# Drosophila melanogaster Pre-mRNA-splicing factor CWC22 homolog (ncm)

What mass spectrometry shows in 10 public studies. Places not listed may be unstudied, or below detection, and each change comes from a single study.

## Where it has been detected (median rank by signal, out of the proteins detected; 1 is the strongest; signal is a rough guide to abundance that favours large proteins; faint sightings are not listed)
• male accessory gland | rank 720 of 1500 (1 study)
• S2R+ cells | rank 1800 of 4200 (1 study)
• larva | rank 2700 of 5000 (1 study)
• prepupa | rank 4100 of 6900 (1 study)
• testis | rank 3800 of 5700 (1 study)

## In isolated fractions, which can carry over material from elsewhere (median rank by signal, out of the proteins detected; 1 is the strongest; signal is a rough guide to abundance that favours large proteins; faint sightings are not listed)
• Kc167 cells, nucleus | rank 600 of 3600 (1 study)
• L2-4 cells, final pellet | rank 660 of 3300 (1 study)
• embryo, nucleus | rank 900 of 3600 (1 study)
• S2 cells, lipid droplets | rank 1100 of 4100 (1 study)

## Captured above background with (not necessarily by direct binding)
• meta-loop anchor L34_A39 DNA vs control DNA pull-down, in DNA pull-downs of in vitro assembled chromatin from Drosophila melanogaster embryo extract incubated with adult head nuclear extract: 2.7x (n=3)
• eIF4AIII-GFP pull-down vs GFP alone, in anti-GFP pull-downs from ovaries of transgenic Drosophila melanogaster flies: quantified only in eIF4AIII (n=3)